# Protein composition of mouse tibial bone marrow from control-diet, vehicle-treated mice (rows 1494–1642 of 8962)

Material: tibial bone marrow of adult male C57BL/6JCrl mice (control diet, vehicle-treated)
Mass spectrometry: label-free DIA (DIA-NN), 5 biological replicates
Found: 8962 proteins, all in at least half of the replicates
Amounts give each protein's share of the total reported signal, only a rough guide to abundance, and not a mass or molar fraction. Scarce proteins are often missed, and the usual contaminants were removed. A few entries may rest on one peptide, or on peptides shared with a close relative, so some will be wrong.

{"rank": 1494, "gene": "Son", "accession": "H9KV00", "protein name": "Son DNA binding protein", "share (ppm)": 54}
{"rank": 1495, "gene": "Hdlbp", "accession": "Q8VDJ3", "protein name": "Vigilin", "share (ppm)": 54}
{"rank": 1496, "gene": "Ndufa13", "accession": "Q9ERS2", "protein name": "NADH dehydrogenase [ubiquinone] 1 alpha subcomplex subunit 13", "share (ppm)": 54}
{"rank": 1497, "gene": "Kras", "accession": "P32883", "protein name": "GTPase KRas", "share (ppm)": 54}
{"rank": 1498, "gene": "Oxsr1", "accession": "Q6P9R2", "protein name": "Serine/threonine-protein kinase OSR1", "share (ppm)": 54}
{"rank": 1499, "gene": "Pafah1b3", "accession": "Q61205", "protein name": "Platelet-activating factor acetylhydrolase IB subunit alpha1", "share (ppm)": 54}
{"rank": 1500, "gene": "Gp1ba", "accession": "O35930", "protein name": "Platelet glycoprotein Ib alpha chain", "share (ppm)": 54}
{"rank": 1501, "gene": "Pfn3", "accession": "Q9DAD6", "protein name": "Profilin-3", "share (ppm)": 54}
{"rank": 1502, "gene": "Rexo2", "accession": "Q9D8S4", "protein name": "Oligoribonuclease, mitochondrial", "share (ppm)": 54}
{"rank": 1503, "gene": "Mettl26", "accession": "Q9DCS2", "protein name": "Methyltransferase-like 26", "share (ppm)": 54}
{"rank": 1504, "gene": "Nampt", "accession": "Q99KQ4", "protein name": "Nicotinamide phosphoribosyltransferase", "share (ppm)": 54}
{"rank": 1505, "gene": "Pcmt1", "accession": "E0CYV0", "protein name": "Protein-L-isoaspartate O-methyltransferase", "share (ppm)": 54}
{"rank": 1506, "gene": "Cers2", "accession": "Q924Z4", "protein name": "Ceramide synthase 2", "share (ppm)": 54}
{"rank": 1507, "gene": "Slc25a22", "accession": "Q9D6M3", "protein name": "Mitochondrial glutamate carrier 1", "share (ppm)": 53}
{"rank": 1508, "gene": "Rnasel", "accession": "Q05921", "protein name": "2-5A-dependent ribonuclease", "share (ppm)": 53}
{"rank": 1509, "gene": "Gtf2b", "accession": "P62915", "protein name": "Transcription initiation factor IIB", "share (ppm)": 53}
{"rank": 1510, "gene": "Itga1", "accession": "Q3V3R4", "protein name": "Integrin alpha-1", "share (ppm)": 53}
{"rank": 1511, "gene": "Dnaja1", "accession": "P63037", "protein name": "DnaJ homolog subfamily A member 1", "share (ppm)": 53}
{"rank": 1512, "gene": "Usp7", "accession": "E9PXY8", "protein name": "Ubiquitin carboxyl-terminal hydrolase 7", "share (ppm)": 53}
{"rank": 1513, "gene": "Txndc5", "accession": "Q91W90", "protein name": "Thioredoxin domain-containing protein 5", "share (ppm)": 53}
{"rank": 1514, "gene": "Tmed5", "accession": "Q9CXE7", "protein name": "Transmembrane emp24 domain-containing protein 5", "share (ppm)": 53}
{"rank": 1515, "gene": "Slc40a1", "accession": "Q9JHI9", "protein name": "Ferroportin", "share (ppm)": 53}
{"rank": 1516, "gene": "Larp4b", "accession": "Q6A0A2", "protein name": "La-related protein 4B", "share (ppm)": 53}
{"rank": 1517, "gene": "Cpn2", "accession": "Q9DBB9", "protein name": "Carboxypeptidase N subunit 2", "share (ppm)": 53}
{"rank": 1518, "gene": "Ankfy1", "accession": "Q810B6", "protein name": "Rabankyrin-5", "share (ppm)": 53}
{"rank": 1519, "gene": "Mtco1", "accession": "P00397", "protein name": "Cytochrome c oxidase subunit 1", "share (ppm)": 53}
{"rank": 1520, "gene": "Myom1", "accession": "Q62234", "protein name": "Myomesin-1", "share (ppm)": 53}
{"rank": 1521, "gene": "Txnrd1", "accession": "Q9JMH6", "protein name": "Thioredoxin reductase 1, cytoplasmic", "share (ppm)": 53}
{"rank": 1522, "gene": "Ccm2", "accession": "Q8K2Y9", "protein name": "Cerebral cavernous malformations protein 2 homolog", "share (ppm)": 52}
{"rank": 1523, "gene": "Ndufa2", "accession": "Q9CQ75", "protein name": "NADH dehydrogenase [ubiquinone] 1 alpha subcomplex subunit 2", "share (ppm)": 52}
{"rank": 1524, "gene": "Supt6h", "accession": "Q62383", "protein name": "Transcription elongation factor SPT6", "share (ppm)": 52}
{"rank": 1525, "gene": "Stx7", "accession": "O70439", "protein name": "Syntaxin-7", "share (ppm)": 52}
{"rank": 1526, "gene": "Eif4g2", "accession": "G3XA17", "protein name": "Eukaryotic translation initiation factor 4 gamma 2", "share (ppm)": 52}
{"rank": 1527, "gene": "Plp2", "accession": "Q9R1Q7", "protein name": "Proteolipid protein 2", "share (ppm)": 52}
{"rank": 1528, "gene": "Glul", "accession": "P15105", "protein name": "Glutamine synthetase", "share (ppm)": 52}
{"rank": 1529, "gene": "Gclc", "accession": "P97494", "protein name": "Glutamate--cysteine ligase catalytic subunit", "share (ppm)": 52}
{"rank": 1530, "gene": "Dad1", "accession": "P61804", "protein name": "Dolichyl-diphosphooligosaccharide--protein glycosyltransferase subunit DAD1", "share (ppm)": 52}
{"rank": 1531, "gene": "Tmed7", "accession": "D3YZZ5", "protein name": "Transmembrane p24 trafficking protein 7", "share (ppm)": 52}
{"rank": 1532, "gene": "Macroh2a2", "accession": "Q8CCK0", "protein name": "Core histone macro-H2A.2", "share (ppm)": 52}
{"rank": 1533, "gene": "Arhgef2", "accession": "Q60875", "protein name": "Rho guanine nucleotide exchange factor 2", "share (ppm)": 52}
{"rank": 1534, "gene": "Dnajc10", "accession": "Q9DC23", "protein name": "DnaJ homolog subfamily C member 10", "share (ppm)": 52}
{"rank": 1535, "gene": "Cox6a1", "accession": "P43024", "protein name": "Cytochrome c oxidase subunit 6A1, mitochondrial", "share (ppm)": 52}
{"rank": 1536, "gene": "Cd38", "accession": "P56528", "protein name": "ADP-ribosyl cyclase/cyclic ADP-ribose hydrolase 1", "share (ppm)": 52}
{"rank": 1537, "gene": "Ighg1", "accession": "A0A0A6YWR2", "protein name": "Immunoglobulin heavy constant gamma 1 (G1m marker)", "share (ppm)": 52}
{"rank": 1538, "gene": "Qars1", "accession": "Q8BML9", "protein name": "Glutamine--tRNA ligase", "share (ppm)": 52}
{"rank": 1539, "gene": "Psmd7", "accession": "P26516", "protein name": "26S proteasome non-ATPase regulatory subunit 7", "share (ppm)": 52}
{"rank": 1540, "gene": "Nedd4", "accession": "P46935", "protein name": "E3 ubiquitin-protein ligase NEDD4", "share (ppm)": 52}
{"rank": 1541, "gene": "Nifk", "accession": "Q91VE6", "protein name": "MKI67 FHA domain-interacting nucleolar phosphoprotein", "share (ppm)": 52}
{"rank": 1542, "gene": "Purb", "accession": "O35295", "protein name": "Transcriptional regulator protein Pur-beta", "share (ppm)": 51}
{"rank": 1543, "gene": "Inpp5d", "accession": "Q9ES52", "protein name": "Phosphatidylinositol 3,4,5-trisphosphate 5-phosphatase 1", "share (ppm)": 51}
{"rank": 1544, "gene": "Magt1", "accession": "Q9CQY5", "protein name": "Dolichyl-diphosphooligosaccharide--protein glycosyltransferase subunit MAGT1", "share (ppm)": 51}
{"rank": 1545, "gene": "Smarca4", "accession": "A0A0R4J170", "protein name": "SWI/SNF related, matrix associated, actin dependent regulator of chromatin, subfamily a, member 4", "share (ppm)": 51}
{"rank": 1546, "gene": "Smap2", "accession": "Q7TN29", "protein name": "Stromal membrane-associated protein 2", "share (ppm)": 51}
{"rank": 1547, "gene": "Tars1", "accession": "Q9D0R2", "protein name": "Threonine--tRNA ligase 1, cytoplasmic", "share (ppm)": 51}
{"rank": 1548, "gene": "Rab32", "accession": "Q9CZE3", "protein name": "Ras-related protein Rab-32", "share (ppm)": 51}
{"rank": 1549, "gene": "Ubqln4", "accession": "Q99NB8", "protein name": "Ubiquilin-4", "share (ppm)": 51}
{"rank": 1550, "gene": "Cbr3", "accession": "Q8K354", "protein name": "Carbonyl reductase [NADPH] 3", "share (ppm)": 51}
{"rank": 1551, "gene": "Ube2g1", "accession": "P62254", "protein name": "Ubiquitin-conjugating enzyme E2 G1", "share (ppm)": 51}
{"rank": 1552, "gene": "Rrm2", "accession": "P11157", "protein name": "Ribonucleoside-diphosphate reductase subunit M2", "share (ppm)": 51}
{"rank": 1553, "gene": "Lxn", "accession": "P70202", "protein name": "Latexin", "share (ppm)": 51}
{"rank": 1554, "gene": "Myg1", "accession": "Q9JK81", "protein name": "MYG1 exonuclease", "share (ppm)": 51}
{"rank": 1555, "gene": "Sfxn1", "accession": "Q99JR1", "protein name": "Sideroflexin-1", "share (ppm)": 51}
{"rank": 1556, "gene": "Mpeg1", "accession": "A0AAQ4VMR7", "protein name": "Macrophage-expressed gene 1 protein", "share (ppm)": 51}
{"rank": 1557, "gene": "Ero1a", "accession": "Q8R180", "protein name": "ERO1-like protein alpha", "share (ppm)": 51}
{"rank": 1558, "gene": "Nherf1", "accession": "P70441", "protein name": "Na(+)/H(+) exchange regulatory cofactor NHE-RF1", "share (ppm)": 51}
{"rank": 1559, "gene": "Ctbp1", "accession": "O88712", "protein name": "C-terminal-binding protein 1", "share (ppm)": 51}
{"rank": 1560, "gene": "Arhgap45", "accession": "G3X9Q3", "protein name": "Rho GTPase activating protein 45", "share (ppm)": 51}
{"rank": 1561, "gene": "Ndufc2", "accession": "Q9CQ54", "protein name": "NADH dehydrogenase [ubiquinone] 1 subunit C2", "share (ppm)": 51}
{"rank": 1562, "gene": "Cp", "accession": "Q61147", "protein name": "Ceruloplasmin", "share (ppm)": 51}
{"rank": 1563, "gene": "Nt5c", "accession": "Q9JM14", "protein name": "5'(3')-deoxyribonucleotidase, cytosolic type", "share (ppm)": 51}
{"rank": 1564, "gene": "Cpsf6", "accession": "H3BJW3", "protein name": "Cleavage and polyadenylation specificity factor subunit 6", "share (ppm)": 51}
{"rank": 1565, "gene": "Adgre5", "accession": "Q9Z0M6", "protein name": "Adhesion G protein-coupled receptor E5", "share (ppm)": 51}
{"rank": 1566, "gene": "Des", "accession": "P31001", "protein name": "Desmin", "share (ppm)": 51}
{"rank": 1567, "gene": "Anxa4", "accession": "P97429", "protein name": "Annexin A4", "share (ppm)": 51}
{"rank": 1568, "gene": "Lamtor2", "accession": "Q9JHS3", "protein name": "Ragulator complex protein LAMTOR2", "share (ppm)": 50}
{"rank": 1569, "gene": "Get3", "accession": "O54984", "protein name": "ATPase GET3", "share (ppm)": 50}
{"rank": 1570, "gene": "Gpd2", "accession": "Q64521", "protein name": "Glycerol-3-phosphate dehydrogenase, mitochondrial", "share (ppm)": 50}
{"rank": 1571, "gene": "Prxl2a", "accession": "Q9CYH2", "protein name": "Peroxiredoxin-like 2A", "share (ppm)": 50}
{"rank": 1572, "gene": "Bclaf1", "accession": "Q8K019", "protein name": "Bcl-2-associated transcription factor 1", "share (ppm)": 50}
{"rank": 1573, "gene": "Atxn2l", "accession": "A0A0U1RPL0", "protein name": "Ataxin 2-like", "share (ppm)": 50}
{"rank": 1574, "gene": "Nup54", "accession": "Q8BTS4", "protein name": "Nuclear pore complex protein Nup54", "share (ppm)": 50}
{"rank": 1575, "gene": "Hsph1", "accession": "Q61699", "protein name": "Heat shock protein 105 kDa", "share (ppm)": 50}
{"rank": 1576, "gene": "Utrn", "accession": "E9Q6R7", "protein name": "Utrophin", "share (ppm)": 50}
{"rank": 1577, "gene": "Actl6a", "accession": "Q9Z2N8", "protein name": "Actin-like protein 6A", "share (ppm)": 50}
{"rank": 1578, "gene": "Rab21", "accession": "P35282", "protein name": "Ras-related protein Rab-21", "share (ppm)": 50}
{"rank": 1579, "gene": "Rab3il1", "accession": "D3YZ86", "protein name": "RAB3A interacting protein (rabin3)-like 1", "share (ppm)": 50}
{"rank": 1580, "gene": "Gdi1", "accession": "P50396", "protein name": "Rab GDP dissociation inhibitor alpha", "share (ppm)": 50}
{"rank": 1581, "gene": "Lsm4", "accession": "Q9QXA5", "protein name": "U6 snRNA-associated Sm-like protein LSm4", "share (ppm)": 50}
{"rank": 1582, "gene": "Atp6v1h", "accession": "Q8BVE3", "protein name": "V-type proton ATPase subunit H", "share (ppm)": 50}
{"rank": 1583, "gene": "Ppp2r5a", "accession": "Q6PD03", "protein name": "Serine/threonine-protein phosphatase 2A 56 kDa regulatory subunit alpha isoform", "share (ppm)": 50}
{"rank": 1584, "gene": "Uchl3", "accession": "Q9JKB1", "protein name": "Ubiquitin carboxyl-terminal hydrolase isozyme L3", "share (ppm)": 50}
{"rank": 1585, "gene": "Clip1", "accession": "Q922J3", "protein name": "CAP-Gly domain-containing linker protein 1", "share (ppm)": 50}
{"rank": 1586, "gene": "Sugt1", "accession": "Q9CX34", "protein name": "Protein SGT1 homolog", "share (ppm)": 50}
{"rank": 1587, "gene": "Ostc", "accession": "Q78XF5", "protein name": "Oligosaccharyltransferase complex subunit OSTC", "share (ppm)": 50}
{"rank": 1588, "gene": "Fcer1g", "accession": "P20491", "protein name": "High affinity immunoglobulin epsilon receptor subunit gamma", "share (ppm)": 50}
{"rank": 1589, "gene": "Pfdn2", "accession": "O70591", "protein name": "Prefoldin subunit 2", "share (ppm)": 50}
{"rank": 1590, "gene": "Cd53", "accession": "Q61451", "protein name": "Leukocyte surface antigen CD53", "share (ppm)": 50}
{"rank": 1591, "gene": "Parvb", "accession": "Q9ES46", "protein name": "Beta-parvin", "share (ppm)": 49}
{"rank": 1592, "gene": "Lsm8", "accession": "Q6ZWM4", "protein name": "U6 snRNA-associated Sm-like protein LSm8", "share (ppm)": 49}
{"rank": 1593, "gene": "Arglu1", "accession": "Q3UL36", "protein name": "Arginine and glutamate-rich protein 1", "share (ppm)": 49}
{"rank": 1594, "gene": "Gtpbp1", "accession": "O08582", "protein name": "GTP-binding protein 1", "share (ppm)": 49}
{"rank": 1595, "gene": "Nup85", "accession": "Q8R480", "protein name": "Nuclear pore complex protein Nup85", "share (ppm)": 49}
{"rank": 1596, "gene": "Tuba3a", "accession": "P05214", "protein name": "Tubulin alpha-3 chain", "share (ppm)": 49}
{"rank": 1597, "gene": "Orm1", "accession": "Q60590", "protein name": "Alpha-1-acid glycoprotein 1", "share (ppm)": 49}
{"rank": 1598, "gene": "Acot9", "accession": "Q9R0X4", "protein name": "Acyl-coenzyme A thioesterase 9, mitochondrial", "share (ppm)": 49}
{"rank": 1599, "gene": "Copg1", "accession": "Q9QZE5", "protein name": "Coatomer subunit gamma-1", "share (ppm)": 48}
{"rank": 1600, "gene": "Mybpc1", "accession": "Q6P6L5", "protein name": "Myosin binding protein C, slow-type", "share (ppm)": 48}
{"rank": 1601, "gene": "Ptgs1", "accession": "P22437", "protein name": "Prostaglandin G/H synthase 1", "share (ppm)": 48}
{"rank": 1602, "gene": "Rab35", "accession": "Q6PHN9", "protein name": "Ras-related protein Rab-35", "share (ppm)": 48}
{"rank": 1603, "gene": "Lrpprc", "accession": "Q6PB66", "protein name": "Leucine-rich PPR motif-containing protein, mitochondrial", "share (ppm)": 48}
{"rank": 1604, "gene": "Gfm2", "accession": "Q8R2Q4", "protein name": "Ribosome-releasing factor 2, mitochondrial", "share (ppm)": 48}
{"rank": 1605, "gene": "Coa3", "accession": "Q9D2R6", "protein name": "Cytochrome c oxidase assembly factor 3 homolog, mitochondrial", "share (ppm)": 48}
{"rank": 1606, "gene": "Col4a2", "accession": "P08122", "protein name": "Collagen alpha-2(IV) chain", "share (ppm)": 48}
{"rank": 1607, "gene": "Ndufb4", "accession": "Q9CQC7", "protein name": "NADH dehydrogenase [ubiquinone] 1 beta subcomplex subunit 4", "share (ppm)": 48}
{"rank": 1608, "gene": "Chchd3", "accession": "Q9CRB9", "protein name": "MICOS complex subunit Mic19", "share (ppm)": 48}
{"rank": 1609, "gene": "Sgta", "accession": "Q8BJU0", "protein name": "Small glutamine-rich tetratricopeptide repeat-containing protein alpha", "share (ppm)": 48}
{"rank": 1610, "gene": "Ndufb8", "accession": "Q9D6J5", "protein name": "NADH dehydrogenase [ubiquinone] 1 beta subcomplex subunit 8, mitochondrial", "share (ppm)": 48}
{"rank": 1611, "gene": "Rfc4", "accession": "Q99J62", "protein name": "Replication factor C subunit 4", "share (ppm)": 48}
{"rank": 1612, "gene": "Ipo7", "accession": "Q9EPL8", "protein name": "Importin-7", "share (ppm)": 48}
{"rank": 1613, "gene": "Eif1", "accession": "P48024", "protein name": "Eukaryotic translation initiation factor 1", "share (ppm)": 48}
{"rank": 1614, "gene": "Dync1i2", "accession": "O88487", "protein name": "Cytoplasmic dynein 1 intermediate chain 2", "share (ppm)": 48}
{"rank": 1615, "gene": "Umps", "accession": "P13439", "protein name": "Uridine 5'-monophosphate synthase", "share (ppm)": 48}
{"rank": 1616, "gene": "Xpnpep3", "accession": "B7ZMP1", "protein name": "Xaa-Pro aminopeptidase 3", "share (ppm)": 48}
{"rank": 1617, "gene": "Rasgrp2", "accession": "Q9QUG9", "protein name": "RAS guanyl-releasing protein 2", "share (ppm)": 48}
{"rank": 1618, "gene": "Gys1", "accession": "Q9Z1E4", "protein name": "Glycogen [starch] synthase, muscle", "share (ppm)": 48}
{"rank": 1619, "gene": "Arsb", "accession": "P50429", "protein name": "Arylsulfatase B", "share (ppm)": 48}
{"rank": 1620, "gene": "Ube2c", "accession": "Q9D1C1", "protein name": "Ubiquitin-conjugating enzyme E2 C", "share (ppm)": 47}
{"rank": 1621, "gene": "Cfd", "accession": "P03953", "protein name": "Complement factor D", "share (ppm)": 47}
{"rank": 1622, "gene": "Rsl1d1", "accession": "Q8BVY0", "protein name": "Ribosomal L1 domain-containing protein 1", "share (ppm)": 47}
{"rank": 1623, "gene": "Pus7", "accession": "Q91VU7", "protein name": "Pseudouridylate synthase 7 homolog", "share (ppm)": 47}
{"rank": 1624, "gene": "Lum", "accession": "P51885", "protein name": "Lumican", "share (ppm)": 47}
{"rank": 1625, "gene": "Larp7", "accession": "Q05CL8", "protein name": "La-related protein 7", "share (ppm)": 47}
{"rank": 1626, "gene": "Npl", "accession": "Q9DCJ9", "protein name": "N-acetylneuraminate lyase", "share (ppm)": 47}
{"rank": 1627, "gene": "Napa", "accession": "Q9DB05", "protein name": "Alpha-soluble NSF attachment protein", "share (ppm)": 47}
{"rank": 1628, "gene": "Pdcd4", "accession": "Q61823", "protein name": "Programmed cell death protein 4", "share (ppm)": 47}
{"rank": 1629, "gene": "Vsir", "accession": "A0A171EBK7", "protein name": "V-set immunoregulatory receptor", "share (ppm)": 47}
{"rank": 1630, "gene": "Cdipt", "accession": "Q8VDP6", "protein name": "CDP-diacylglycerol--inositol 3-phosphatidyltransferase", "share (ppm)": 47}
{"rank": 1631, "gene": "Polr2a", "accession": "P08775", "protein name": "DNA-directed RNA polymerase II subunit RPB1", "share (ppm)": 47}
{"rank": 1632, "gene": "Pxn", "accession": "Q8VI36", "protein name": "Paxillin", "share (ppm)": 47}
{"rank": 1633, "gene": "Erap1", "accession": "Q9EQH2", "protein name": "Endoplasmic reticulum aminopeptidase 1", "share (ppm)": 47}
{"rank": 1634, "gene": "Cstf2", "accession": "Q8BIQ5", "protein name": "Cleavage stimulation factor subunit 2", "share (ppm)": 47}
{"rank": 1635, "gene": "Cept1", "accession": "Q8BGS7", "protein name": "Choline/ethanolaminephosphotransferase 1", "share (ppm)": 47}
{"rank": 1636, "gene": "Isg20", "accession": "Q9JL16", "protein name": "Interferon-stimulated gene 20 kDa protein", "share (ppm)": 47}
{"rank": 1637, "gene": "Serinc3", "accession": "Q9QZI9", "protein name": "Serine incorporator 3", "share (ppm)": 47}
{"rank": 1638, "gene": "Nrm", "accession": "Q8VC65", "protein name": "Nurim", "share (ppm)": 47}
{"rank": 1639, "gene": "Btf3l4", "accession": "Q9CQH7", "protein name": "Transcription factor BTF3 homolog 4", "share (ppm)": 46}
{"rank": 1640, "gene": "Slc25a24", "accession": "Q8BMD8", "protein name": "Mitochondrial adenyl nucleotide antiporter SLC25A24", "share (ppm)": 46}
{"rank": 1641, "gene": "Lamtor1", "accession": "Q9CQ22", "protein name": "Ragulator complex protein LAMTOR1", "share (ppm)": 46}
{"rank": 1642, "gene": "Atp6v1f", "accession": "Q9D1K2", "protein name": "V-type proton ATPase subunit F", "share (ppm)": 46}